**RPL10A (Large ribosomal subunit protein uL1), Oryctolagus cuniculus**

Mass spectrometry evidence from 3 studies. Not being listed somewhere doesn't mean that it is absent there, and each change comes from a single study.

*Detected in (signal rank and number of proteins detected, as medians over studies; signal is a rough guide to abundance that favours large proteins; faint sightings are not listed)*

- liver (Oryctolagus cuniculus with Rabbit haemorrhagic disease virus): #160 of 1200 (1 study)
- liver: #270 of 1100 (1 study)
- heart left ventricle: #820 of 4300 (1 study)

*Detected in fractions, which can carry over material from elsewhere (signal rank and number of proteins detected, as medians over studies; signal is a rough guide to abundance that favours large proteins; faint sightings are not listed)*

- brain, extracellular vesicles: #360 of 1600 (1 study)